## PE 36:3;O2

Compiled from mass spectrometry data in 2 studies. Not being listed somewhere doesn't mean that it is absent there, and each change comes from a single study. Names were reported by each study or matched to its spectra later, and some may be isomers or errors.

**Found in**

BT-549 cells (Homo sapiens) | 1 study
ileum (Mus musculus) | 1 study

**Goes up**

eleostearic acid (25 µM, 8 h) vs vehicle, both with non-targeting siRNA [human BT-549 breast cancer cells]: 22-fold (n=3)
eleostearic acid (25 µM, 8 h) vs vehicle, both with ACSL1 siRNA [human BT-549 breast cancer cells]: 24-fold (n=3)

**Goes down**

ACSL1 siRNA vs non-targeting siRNA, both with vehicle [human BT-549 breast cancer cells]: 1.7-fold (n=3)